## VID30 GID complex subunit 1 in Saccharomyces cerevisiae

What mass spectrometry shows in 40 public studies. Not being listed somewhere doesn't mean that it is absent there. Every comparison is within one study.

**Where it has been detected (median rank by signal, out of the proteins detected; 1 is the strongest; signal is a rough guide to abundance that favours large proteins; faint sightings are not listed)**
- meiotic cells  rank 1200 of 2600 (1 study)
- cultured cells  rank 2100 of 3800 (30 studies, middle half 1700 to 2300)

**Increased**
- tunicamycin (4 h) vs untreated, in wild-type Saccharomyces cerevisiae cells grown in SCD medium: 31x (n=4)
- tunicamycin (2 h) vs untreated, in wild-type Saccharomyces cerevisiae cells grown in SCD medium: 4.8x (n=4)
- rpn4 deletion vs wild type, both untreated, in wild-type Saccharomyces cerevisiae cells grown in SCD medium: 9.6x (n=4)
- tunicamycin (4 h) vs untreated, in rpn4 deletion cells, in wild-type Saccharomyces cerevisiae cells grown in SCD medium: 3.8x (n=4)
- nitrogen limitation (C/N 30) vs carbon limitation, in Saccharomyces cerevisiae chemostat cultures at dilution rate 0.2 per hour: 2x (n=2)
- nitrogen limitation (C/N 50) vs carbon limitation, in Saccharomyces cerevisiae chemostat cultures at dilution rate 0.2 per hour: 2.8x (n=2)
- nitrogen limitation (C/N 115) vs carbon limitation, in Saccharomyces cerevisiae chemostat cultures at dilution rate 0.2 per hour: 2.8x (n=2)
- ups1Δ vs wild type, in Saccharomyces cerevisiae cells grown in synthetic complete glucose medium: 1.7x (n=4)
- 37 °C for 60 min vs 25 °C, Hsf1-depleted Msn2/4-deleted cells, in Saccharomyces cerevisiae cells: 1.9x (n=3)
- 2 h glycerol at 37°C vs glucose, wild type, in Saccharomyces cerevisiae BY4741 cells: 1.6x (n=4)
- 8 mM DTT (2 h) vs untreated, in whole-cell homogenate of Saccharomyces cerevisiae (strain SSY122) cells grown in SCD medium: 7.6x (n=3)
- 2 ug/ml tunicamycin (3 h) vs untreated, in whole-cell homogenate of Saccharomyces cerevisiae (strain SSY122) cells grown in SCD medium: 9.7x (n=3)
- ethanol vs glucose as carbon source, wild type, in Saccharomyces cerevisiae cells: 9x (n=4)

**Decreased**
- 2 h recovery vs YPE growth, wild type, in Saccharomyces cerevisiae cells: 1.9x (n=3)
- atg13 deletion vs wild type, both under nitrogen starvation, in Saccharomyces cerevisiae W303-derived yeast cells: 1.5x (n=3)

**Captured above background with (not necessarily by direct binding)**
- HA-PUB1 WT pull-down vs background control pull-down, in anti-HA pull-downs from Saccharomyces cerevisiae cell lysates: 8.8x (n=5)
- HA-PUB1 mutant N pull-down vs background control pull-down, in anti-HA pull-downs from Saccharomyces cerevisiae cell lysates: 7.3x (n=5)
- HA-Gid11 pull-down vs untagged control, cells grown on ethanol, in anti-HA pull-downs from Saccharomyces cerevisiae cells grown on ethanol: quantified only in HA-Gid11 (n=4)
- HA-Gid1 pull-down vs untagged control, cells grown on glucose, in anti-HA pull-downs from Saccharomyces cerevisiae cells grown on glucose: quantified only in Gid1 glucose (n=4)
- HA-Gid7 pull-down vs untagged control, cells grown on glucose, in anti-HA pull-downs from Saccharomyces cerevisiae cells grown on glucose: quantified only in Gid7 glucose (n=4)
- HA-Gid1 pull-down vs untagged control, cells grown on ethanol, in anti-HA pull-downs from Saccharomyces cerevisiae cells grown on ethanol: quantified only in Gid1 ethanol (n=4)
- HA-Gid7 pull-down vs untagged control, cells grown on ethanol, in anti-HA pull-downs from Saccharomyces cerevisiae cells grown on ethanol: quantified only in Gid7 ethanol (n=4)

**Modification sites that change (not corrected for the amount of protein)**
- S147 phosphorylation (P53076): rapamycin for 1 h vs untreated, in npr1 deletion cells, in Saccharomyces cerevisiae cells grown in synthetic dextrose complete medium: 1.7x higher (n=3)
- S147 phosphorylation (P53076): starvation vs exponential growth, in Saccharomyces cerevisiae BY4741 cells: 6.5x higher (n=2)
- S228 phosphorylation (P53076): nitrogen starvation vs exponential growth, wild type, in Saccharomyces cerevisiae wild-type cells grown in synthetic dextrose complete medium: 1.8x lower (n=6)
- S248 phosphorylation (P53076): 8 days of starvation vs exponential growth, both untreated, in Saccharomyces cerevisiae cells grown in SD medium: 5.5x higher (n=3)
- S248 phosphorylation (P53076): nitrogen starvation vs exponential growth, wild type, in Saccharomyces cerevisiae wild-type cells grown in synthetic dextrose complete medium: 2.2x lower (n=6)
- S248 phosphorylation (P53076): starvation vs exponential growth, in Saccharomyces cerevisiae BY4741 cells: 66x higher (n=2)
- S450 phosphorylation (P53076): 8 days of starvation vs exponential growth, both untreated, in Saccharomyces cerevisiae cells grown in SD medium: quantified only in day 8 untreated (n=3)
- S453 phosphorylation (P53076): 8 days of starvation vs exponential growth, both untreated, in Saccharomyces cerevisiae cells grown in SD medium: quantified only in day 8 untreated (n=3)
- S752 phosphorylation (P53076): rapamycin for 1 h vs untreated, in npr1 deletion cells, in Saccharomyces cerevisiae cells grown in synthetic dextrose complete medium: 2.8x lower (n=3)
- S920 phosphorylation (P53076): 8 days of starvation vs exponential growth, both untreated, in Saccharomyces cerevisiae cells grown in SD medium: quantified only in day 8 untreated (n=3)
- S920 phosphorylation (P53076): nitrogen starvation vs exponential growth, wild type, in Saccharomyces cerevisiae wild-type cells grown in synthetic dextrose complete medium: 3x higher (n=6)